Title: POP5, Ribonuclease P/MRP protein subunit POP5 in Homo sapiens

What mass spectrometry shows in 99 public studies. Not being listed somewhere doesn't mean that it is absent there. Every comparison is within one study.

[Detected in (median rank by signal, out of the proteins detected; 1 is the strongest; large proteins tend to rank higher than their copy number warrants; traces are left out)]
- IMR-90 cells  #1800 of 7500 (1 study)
- skeletal muscle fibers  #1400 of 3200 (1 study)
- 1321N1 cells  #3100 of 11000 (1 study)
- germinal vesicle oocytes  #2400 of 6000 (1 study)
- 2-cell embryo  #2400 of 6100 (1 study)
- MOLM-13 cells  #2800 of 6600 (2 studies, 1400 to 4100)
- CHME3 cells  #2100 of 3800 (1 study)
- trophectoderm-like cells  #3300 of 8600 (1 study)
- prostate cancer cells  #3600 of 9600 (1 study)
- HepG2 cells  #3900 of 8900 (2 studies, 1300 to 6400)
- lymphoma cell lines  #4000 of 9100 (1 study)
- A375 cells  #3400 of 6900 (4 studies, 1500 to 5100)
- A2780 cells  #3700 of 7300 (1 study)
- MCF-7 cells  #3800 of 7400 (3 studies, 3700 to 4800)
- U2OS cells  #4100 of 8700 (3 studies, 3100 to 4300)
- ES-2 cells  #3000 of 4800 (1 study)
- NIH:OVCAR-3 cells  #3100 of 4900 (1 study)
- DLD-1 cells  #4200 of 8900 (3 studies, 2600 to 5900)
- PSN1 cells  #4400 of 8900 (1 study)
- A549 cells (Homo sapiens with Influenza A virus)  #3500 of 5600 (1 study)
- Merkel cell carcinoma xenograft tumor (Homo sapiens with Mus musculus)  #4900 of 11000 (1 study)
- LNCaP cells  #3800 of 6600 (3 studies, 3300 to 5700)
- SK-MEL-2 cells  #3900 of 6600 (1 study)
- HCT116 cells  #4200 of 7400 (3 studies, 2800 to 4500)
- MV4-11 cells  #4200 of 7400 (3 studies, 3600 to 5100)
- A549 cells (Homo sapiens with Influenza B virus)  #3600 of 5300 (1 study)
- Jurkat cells  #4400 of 8300 (2 studies, 4300 to 4600)
- LNCaP AI cells  #4000 of 6700 (1 study)
- HEK293T cells  #4400 of 8000 (10 studies, middle half 3700 to 4700)
- HT-1080 cells  #4200 of 6900 (2 studies, 3300 to 5100)
- PANC-1 cells  #4600 of 8400 (1 study)
- SW480 cells  #4700 of 8500 (2 studies, 4200 to 5100)
- LS174T cells  #3900 of 6000 (1 study)
- NCI-H2030 cells  #4000 of 6200 (1 study)
- HUVEC  #4800 of 8900 (2 studies, 4300 to 5300)
- induced pluripotent stem cells  #4500 of 7900 (4 studies, 4200 to 4800)
- SH-SY5Y cells  #4700 of 8400 (3 studies, 4300 to 5400)
- A375R cells  #3900 of 5600 (1 study)
- MEG-01 cells  #4500 of 7400 (1 study)
- K562 cells  #4500 of 7400 (8 studies, middle half 4100 to 4600)
- RCC4 cells  #4200 of 6300 (1 study)
- MDA-MB-231 cells  #4800 of 8300 (2 studies, 3700 to 5900)
- H441 cells  #4700 of 7700 (2 studies)
- skin organoid epidermis  #4500 of 7100 (1 study)
- JHOC-5 cells  #4500 of 6900 (2 studies, 3200 to 5700)
- cultured cancer cells  #5000 of 8300 (1 study)
- HMC3 cells  #4900 of 8200 (1 study)
- LPS141 cells  #4500 of 6600 (1 study)
- LS180 cells  #5700 of 11000 (1 study)
- KYSE-270 cells  #5100 of 8300 (1 study)
- HT-29 cells  #5400 of 9100 (3 studies, 4800 to 6100)
- OV81.2 cells  #4900 of 7200 (1 study)
- mobilized peripheral blood CD34+ cells  #5300 of 8300 (1 study)
- A549 cells  #5000 of 7500 (5 studies, 3700 to 6200)
- Huh7 cells  #6100 of 11000 (1 study)
- SW620 cells  #5300 of 7900 (1 study)
- RKO cells  #5100 of 7300 (1 study)
- HEK293 cells  #5700 of 9000 (6 studies, 4000 to 6500)
- leukemic stem/progenitor cells  #5400 of 7800 (1 study)
- SU.86.86 cells  #5500 of 7900 (1 study)
- SK-MEL-147 cells  #5500 of 8000 (1 study)
- SK-MEL-28 cells  #6500 of 11000 (1 study)
- PC-3 cells  #6000 of 9000 (1 study)
- MDA-MB-468 cells  #6600 of 11000 (1 study)

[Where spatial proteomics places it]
- nucleus  NCI-H1975 cells, NCI-H2009 cells

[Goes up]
- laser-microdissected epithelial cells from human fallopian tube lesions and high-grade serous carcinoma; invasive carcinoma vs FOXJ1-negative epithelium: 1.8x (n=6)
- crude chromatin fraction of human HEK293 cells; heat shock vs control: 3.7x (n=3)
- crude chromatin fraction of human HEK293 cells; heat shock followed by recovery vs control: 3.7x (n=3)
- human HEK293T cells; NDUFA8 knockout vs wild type: 1.5x (n=3)
- human LNCaP prostate cancer cells vs human RWPE-1 benign prostate epithelial cells; LNCaP prostate cancer cells vs benign RWPE-1 cells, both in MEM: 1.7x (n=3)
- human MDA-MB-231 breast cancer cells; palbociclib (7 days) vs DMSO, in serum-containing medium: 1.3x (n=2)

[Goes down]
- human HMC3 microglial cells; Torin2 (24 h) vs DMSO: 2.3x (n=3)
- human IMR90 lung fibroblasts; replicative senescence vs proliferative cells: 1.7x (n=4)
- induced hepatocytes differentiated from human iPSCs in culture vs human induced pluripotent stem cells; induced hepatocytes vs iPSCs, both control: 2.1x (n=5)
- human KOLF2.1J iPSCs differentiated into neurons in culture; day 7 of neuronal differentiation vs undifferentiated iPSCs: 9.1x (n=5)
- human KOLF2.1J iPSCs differentiated into neurons in culture; day 14 of neuronal differentiation vs undifferentiated iPSCs: quantified only in day 0 (n=5)
- human KOLF2.1J iPSCs differentiated into neurons in culture; day 21 of neuronal differentiation vs undifferentiated iPSCs: quantified only in day 0 (n=5)
- human KOLF2.1J iPSCs differentiated into neurons in culture; day 28 of neuronal differentiation vs undifferentiated iPSCs: quantified only in day 0 (n=5)
- human pancreatic ductal adenocarcinoma cells; JWJ-01-306 (5 days) vs DMSO: 1.8x (n=3)
- human ReNcell neural stem cells differentiated into neurons; day 8 vs day 0 of neuronal induction, 2D culture: 1.6x (n=2)
- human ReNcell neural stem cells differentiated into neurons; day 18 vs day 0 of neuronal induction, 2D culture: 2x (n=2)
- human SH-SY5Y neuroblastoma cells; differentiation for 10 days vs undifferentiated, wild type: 1.5x (n=3)
- human UM-Chor1 chordoma cells expressing Cas9; TBXT-inhibiting DARPin D4 vs control DARPin E3_5, both with non-targeting sgRNA: 2.6x (n=3)

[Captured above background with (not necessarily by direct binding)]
- 2'O-Me RNA antisense affinity purifications from human umbilical vein endothelial cells (HUVEC) lysates; cZNF292 circRNA probe pull-down vs control probe pull-down: quantified only in cZNF292 probe (n=8)

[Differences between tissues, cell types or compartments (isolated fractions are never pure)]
- Homo sapiens CD4+ T cells; nucleus vs cytosol, resting cells: 3.4x higher (n=3)
- Homo sapiens HEK293F cells; nuclear fraction vs cytoplasmic fraction: 3.9x higher (n=4)

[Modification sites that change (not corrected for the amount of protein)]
- K112 acetylation (Q969H6): human HAP1 cells; HDAC3 knockout with catalytically inactive HDAC3 vs wild type: 1.6x higher (n=3)
- S154 phosphorylation (Q969H6): human retinal pigment epithelial cells; okadaic acid vs untreated: 1.4x lower (n=3)